**RAB14, Ras-related protein Rab-14 in Homo sapiens (entries 1 to 251 of 1259)**

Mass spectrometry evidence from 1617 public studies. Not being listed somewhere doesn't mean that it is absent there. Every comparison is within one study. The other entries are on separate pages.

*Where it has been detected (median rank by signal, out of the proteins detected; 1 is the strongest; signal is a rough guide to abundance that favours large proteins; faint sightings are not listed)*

intermediate monocytes: #72 of 4100 (1 study)
mammary xenograft tumor (Homo sapiens with Mus musculus): #150 of 8100 (1 study)
NCI-H660 cells: #170 of 9500 (1 study)
arterial media: #48 of 670 (1 study)
stratum corneum: #120 of 3500 (1 study)
IMR-90 cells: #170 of 7500 (1 study)
brain organoids (Homo sapiens with Oropouche virus): #150 of 5200 (1 study)
colon cancer cells: #170 of 6100 (1 study)
anterior lens capsule: #170 of 5500 (1 study)
MFM223 and MDA-MB-231 cells: #200 of 6900 (1 study)
NUGC-4 cells: #130 of 2300 (1 study)
temporal lobe: #160 of 3800 (1 study)
occipital cortex: #200 of 3800 (1 study)
hepatocyte-like cells: #180 of 3300 (1 study)
honeycomb cyst airway: #190 of 3500 (1 study)
Merkel cell carcinoma xenograft tumor (Homo sapiens with Mus musculus): #340 of 11000 (1 study)
SU-DIPGXIII cells: #170 of 2600 (1 study)
parietal cortex: #210 of 3700 (1 study)
bladder cancer cell lines: #240 of 4900 (1 study)
platelets: #190 of 3100 (7 studies, 160 to 290)
microglia: #310 of 7200 (1 study)
pancreatic β-like cell spheroids: #180 of 2400 (1 study)
ovary: #220 of 3600 (2 studies, 150 to 290)
cerebellum: #220 of 3700 (5 studies, 170 to 570)
HBLAK cells: #180 of 2400 (1 study)
OECM-1 cells: #310 of 6700 (1 study)
OE19 cells: #230 of 3200 (1 study)
glioma stem cells: #340 of 7000 (3 studies, 130 to 460)
blood platelets: #210 of 2600 (4 studies, 160 to 680)
low-grade serous ovarian cancer cells: #240 of 3400 (1 study)
brain: #260 of 3800 (5 studies, 230 to 600)
hepatic progenitor cells: #260 of 3400 (1 study)
VCaP cells: #360 of 6300 (2 studies, 300 to 420)
leukemic stem/progenitor cells: #410 of 7800 (1 study)
LS1034 cells: #410 of 7900 (1 study)
N/TERT-1 keratinocytes: #390 of 6900 (1 study)
glioblastoma tumor: #260 of 3100 (1 study)
induced hepatocytes: #370 of 5900 (1 study)
iPSC-derived cardioids: #330 of 4600 (1 study)
adrenal gland: #390 of 6300 (3 studies, 97 to 930)
jejunal enteroids: #400 of 6700 (1 study)
mobilized peripheral blood CD34+ cells: #450 of 8300 (1 study)
myospheres: #250 of 2500 (1 study)
SaOS-2 cells: #420 of 7000 (1 study)
OVCAR-8 cells: #390 of 6000 (3 studies, 370 to 750)
hTERT-BJ-5ta fibroblasts: #240 of 2300 (1 study)
skin organoid epidermis: #420 of 7100 (1 study)
semen: #210 of 1800 (1 study)
BLM cells: #440 of 7700 (1 study)
HCC1937 cells: #320 of 4100 (1 study)
Panc 10.05 cells: #380 of 5500 (1 study)
jejunal enterocytes: #400 of 6200 (1 study)
patient-derived tumoroids: #420 of 6600 (1 study)
small airway: #260 of 2600 (1 study)
iPSC-derived dopaminergic neurons: #480 of 8800 (1 study)
LM3 cells: #370 of 5300 (1 study)
SW480 and SW620 cells: #310 of 3700 (1 study)
temporal cortex: #360 of 4800 (2 studies, 340 to 380)
HFE145 cells: #250 of 2400 (1 study)
pancreatic tumor epithelium: #290 of 3200 (1 study)
epithelium overlying fibroblastic foci: #260 of 2500 (1 study)
RH36 cells: #350 of 4300 (1 study)
skin-derived mast cells: #340 of 4100 (1 study)
ovarian tumor: #460 of 7300 (3 studies, 210 to 960)
monocytes (Homo sapiens with Zika virus): #290 of 2800 (1 study)
pheochromocytoma cells: #330 of 3600 (1 study)
T47D cells: #360 of 4300 (8 studies, middle half 140 to 620)
SK-MEL-239 cells: #390 of 4700 (1 study)
medulla oblongata: #310 of 2900 (1 study)
HT-1080 cells: #410 of 5000 (5 studies, 260 to 660)
WM239A cells: #490 of 7200 (1 study)
HMEC-1 cells: #330 of 3300 (1 study)
epidermal keratinocytes: #310 of 2900 (3 studies, 310 to 710)
CD4+ CAR-T cells: #420 of 5100 (1 study)
BT-474 cells: #450 of 5800 (4 studies, 370 to 640)
peripheral blood leukemia cells: #440 of 5600 (3 studies, 430 to 480)
iPSC-derived neurons: #480 of 6800 (6 studies, 240 to 1300)
urothelial tumor cells: #360 of 3700 (1 study)
peripheral blood AML blasts: #440 of 5500 (1 study)
mature monocyte-derived dendritic cells: #370 of 3800 (1 study)
bile duct: #400 of 4600 (1 study)
iPSC-derived midbrain dopaminergic neurons: #490 of 6800 (2 studies, 250 to 730)
skull bone marrow: #390 of 4300 (1 study)
liver sinusoidal endothelial cells: #500 of 6800 (1 study)
telencephalic organoids: #460 of 5900 (1 study)
KM12SM cells: #490 of 6700 (1 study)
double-positive cells: #460 of 5800 (1 study)
neurons: #460 of 5800 (1 study)
NUGC cells: #290 of 2200 (1 study)
pelvis bone marrow: #460 of 5500 (1 study)
AML blasts: #470 of 5800 (2 studies)
PSN1 cells: #590 of 8900 (1 study)
cholangiocytes: #540 of 7500 (1 study)
HSMM-C3 cells: #400 of 4100 (1 study)
1321N1 cells: #650 of 11000 (1 study)
mature monocyte-derived dendritic cells (Homo sapiens with human herpesvirus 1): #380 of 3800 (1 study)
H441 cells: #550 of 7600 (3 studies, 140 to 1000)
HBEC3-KT cells: #430 of 4600 (1 study)
monocyte-derived mature dendritic cells (Homo sapiens with Human alphaherpesvirus 1): #390 of 3900 (1 study)
rectal cancer: #400 of 4000 (1 study)
differentiated neural progenitor cells: #490 of 5900 (1 study)
iPSC-derived microglia: #440 of 4800 (4 studies, 260 to 520)
paraganglioma: #380 of 3500 (1 study)
monocyte-derived macrophages: #400 of 3900 (10 studies, middle half 300 to 510)
SK-MEL-147 cells: #580 of 8000 (1 study)
olfactory mucosa: #370 of 3300 (1 study)
mature monocyte-derived dendritic cells (Homo sapiens with human herpesvirus 2): #400 of 3800 (1 study)
PNT1A cells: #470 of 5300 (1 study)
HCCLM3 cells: #500 of 5800 (1 study)
KM12C cells: #540 of 6800 (1 study)
neutrophils: #350 of 2900 (5 studies, 290 to 990)
LGG275 astrocytoma cells: #480 of 5300 (1 study)
sperm: #340 of 2600 (9 studies, middle half 240 to 460)
vertebra bone marrow: #490 of 5400 (1 study)
thoracic aorta: #550 of 6800 (1 study)
urothelial tumoroids: #410 of 3800 (1 study)
placenta barrier model: #560 of 7000 (1 study)
cultured breast cell line: #560 of 6900 (1 study)
jejunal mucosa: #540 of 6400 (1 study)
HUVEC-CS cells: #520 of 5900 (1 study)
olfactory bulb: #370 of 3000 (2 studies, 270 to 480)
glioblastoma stem cells: #370 of 2900 (2 studies, 240 to 500)
skin tumor: #400 of 3500 (2 studies, 320 to 480)
DAOY cells: #530 of 5900 (2 studies, 390 to 660)
peripheral blood mononuclear cells: #530 of 5900 (5 studies, 340 to 940)
LX-2 cells: #590 of 7300 (2 studies, 290 to 890)
A1847 cells: #460 of 4400 (1 study)
medulloblastoma tumor: #630 of 8300 (1 study)
breast cell lines: #340 of 2300 (1 study)
HPNE cells: #490 of 4900 (1 study)
monocyte-derived mature dendritic cells: #430 of 3900 (1 study)
Ewing sarcoma cells: #600 of 7300 (1 study)
MKN45 cells: #340 of 2400 (1 study)
lung microvascular endothelial cells: #480 of 4600 (1 study)
QBI-293 cells: #590 of 7000 (1 study)
monocyte-derived mature dendritic cells (Homo sapiens with Human alphaherpesvirus 2): #440 of 3900 (1 study)
VM-Cub-1 cells: #340 of 2400 (1 study)
endometrium: #440 of 4000 (1 study)
cultured cancer cells: #650 of 8300 (1 study)
proximal tubular epithelial cells: #560 of 6400 (1 study)
retinal pigment epithelium: #600 of 7100 (1 study)
THP-1 macrophages: #450 of 4000 (10 studies, middle half 390 to 500)
NB1 cells: #650 of 8300 (2 studies, 620 to 690)
hepatic stellate cells: #570 of 6400 (1 study)
BT-20 cells: #560 of 6000 (2 studies, 390 to 720)
skin mast cells: #390 of 2900 (1 study)
RT-112 cells: #370 of 2600 (1 study)
tumor pericytes: #540 of 5600 (1 study)
adipose tissue mast cells: #400 of 3000 (1 study)
hCMEC/D3 cells: #540 of 5500 (2 studies, 500 to 580)
MCF7 cells: #480 of 4200 (37 studies, middle half 340 to 660)
nasal epithelium ALI culture: #480 of 4300 (1 study)
Huh7 cells: #600 of 6500 (14 studies, middle half 520 to 760)
THP-1 cells (Homo sapiens with Mycobacterium marinum): #410 of 3100 (1 study)
AGS cells: #540 of 5300 (3 studies, 530 to 750)
nasal epithelium ALI culture (Homo sapiens with Severe acute respiratory syndrome coronavirus 2): #490 of 4300 (1 study)
pericytes: #600 of 6500 (1 study)
induced neurons: #570 of 5900 (5 studies, 350 to 2100)
colon goblet cells: #610 of 6800 (1 study)
amniotic fluid cells: #390 of 2700 (1 study)
diffuse intrinsic pontine glioma cells: #380 of 2600 (1 study)
BT-549 cells: #580 of 5900 (4 studies, 440 to 1300)
bone marrow: #470 of 3800 (2 studies, 240 to 700)
ABC-1 cells: #440 of 3300 (1 study)
SEM cells: #690 of 8100 (1 study)
macrophages: #460 of 3600 (2 studies, 190 to 730)
PEO1 cells: #610 of 6300 (1 study)
pancreatic stroma: #350 of 2000 (1 study)
SCC61 cells: #450 of 3300 (1 study)
infrarenal aorta: #380 of 2300 (1 study)
THP-1 cells: #520 of 4400 (19 studies, middle half 380 to 920)
pancreatic islets: #540 of 4700 (3 studies, 68 to 850)
subplate: #230 of 830 (1 study)
3D bone model: #460 of 3300 (1 study)
Huh1 cells: #600 of 5900 (2 studies, 550 to 660)
enteroids: #630 of 6300 (1 study)
keratinocytes: #510 of 4100 (6 studies, 290 to 890)
ML-2 cells: #600 of 5800 (1 study)
pelvis: #590 of 5400 (1 study)
hTERT RPE-1 cells: #670 of 7100 (3 studies, 390 to 1500)
fibroblasts (Homo sapiens with Human betaherpesvirus 5): #660 of 6900 (1 study)
exocrine pancreas parenchyma: #400 of 2500 (1 study)
ERα-CALUX cells: #550 of 4700 (1 study)
monocytes: #430 of 2900 (4 studies, 290 to 540)
KM12 cells: #590 of 5500 (2 studies, 590 to 600)
alveoli: #300 of 1400 (1 study)
brainstem: #510 of 4000 (1 study)
midbrain organoids: #530 of 4400 (2 studies, 350 to 720)
iPSC-derived endothelial cells: #660 of 6700 (1 study)
blood neutrophils: #470 of 3500 (10 studies, middle half 420 to 580)
RERF-LC-KJ cells: #460 of 3300 (1 study)
MV4-11 cells: #640 of 6300 (6 studies, 150 to 790)
retina: #520 of 4100 (2 studies, 440 to 600)
iris: #420 of 2800 (1 study)
NCI-H1975 cells: #600 of 5500 (2 studies, 560 to 630)
granulosa cells: #510 of 4000 (4 studies, 63 to 1100)
GAMG cells: #680 of 7000 (2 studies, 630 to 720)
UT-7 cells: #620 of 5900 (1 study)
CD34+ bone marrow cells: #520 of 4100 (1 study)
adipocytes: #500 of 3700 (2 studies, 460 to 530)
NCI-H929 cells: #750 of 8500 (1 study)
meningioma: #330 of 1600 (2 studies, 250 to 410)
placenta: #330 of 1600 (3 studies, 290 to 380)
Huh7 cells (Homo sapiens with Severe acute respiratory syndrome coronavirus 2): #630 of 5900 (2 studies, 580 to 680)
prostate cancer organoids: #690 of 7100 (1 study)
frontal cortex: #490 of 3500 (6 studies, 190 to 760)
U-87 MG cells: #590 of 5200 (4 studies, 260 to 800)
mesangial cells: #680 of 6800 (1 study)
hippocampus: #530 of 4100 (4 studies, 420 to 660)
peripheral blood leukocytes: #530 of 4100 (1 study)
trophectoderm stem cells: #450 of 3000 (1 study)
HL-60 cells: #600 of 5400 (5 studies, 400 to 660)
liver: #560 of 4700 (21 studies, middle half 440 to 840)
MCF7 and T47D cells: #710 of 7400 (1 study)
lung tumor: #570 of 4700 (5 studies, 180 to 1000)
WaGa cells (Homo sapiens with Merkel cell polyomavirus): #540 of 4200 (1 study)
pancreatic neuroendocrine neoplasm: #690 of 7000 (1 study)
vertebra: #630 of 5700 (1 study)
MKL-1 cells (Homo sapiens with Merkel cell polyomavirus): #520 of 3900 (1 study)
organotypic epidermis: #690 of 6700 (1 study)
OMM2.3 cells: #480 of 3300 (1 study)
RD cells: #740 of 7700 (2 studies, 630 to 850)
SK-MEL-28 cells: #710 of 7000 (2 studies, 590 to 830)
cerebral organoids: #620 of 5400 (9 studies, middle half 580 to 880)
A375R cells: #640 of 5600 (1 study)
cervical squamous cell carcinoma cells: #680 of 6300 (1 study)
bone marrow stromal stem cells: #520 of 3700 (1 study)
pancreatic tumor: #610 of 5100 (4 studies, 330 to 800)
A375 cells: #650 of 5800 (15 studies, middle half 580 to 780)
cerebral cortex: #580 of 4600 (6 studies, 330 to 1300)
KG-1a cells: #660 of 6000 (1 study)
bone marrow mesenchymal stem cells: #540 of 4000 (3 studies, 450 to 1100)
H460 cells: #590 of 4800 (2 studies, 430 to 760)
exocrine pancreas: #650 of 5800 (2 studies, 180 to 1100)
fibroblasts: #650 of 5700 (6 studies, 270 to 2100)
SK-BR-3 cells: #640 of 5600 (3 studies, 520 to 950)
BPH1 cells: #340 of 1600 (1 study)
internal thoracic artery endothelial cells: #480 of 3000 (1 study)
liver metastasis: #730 of 7000 (1 study)
Kasumi-1 cells: #580 of 4500 (3 studies, 330 to 670)
prostate cancer cells: #580 of 4500 (4 studies, 88 to 1200)
placental villi (Homo sapiens with Zika virus): #490 of 3200 (1 study)
Mono-Mac-6 cells: #670 of 6000 (1 study)
perirhinal cortex: #610 of 4900 (1 study)
dentate gyrus: #610 of 4900 (1 study)
TIG-3 cells: #720 of 6700 (1 study)
KG-1 cells: #680 of 6000 (1 study)
C-28/I2 cells: #540 of 3800 (1 study)
substantia nigra: #500 of 3200 (4 studies, 340 to 880)
liver spheroids: #540 of 3700 (2 studies, 500 to 570)
MNT-1 cells: #670 of 5800 (2 studies, 550 to 790)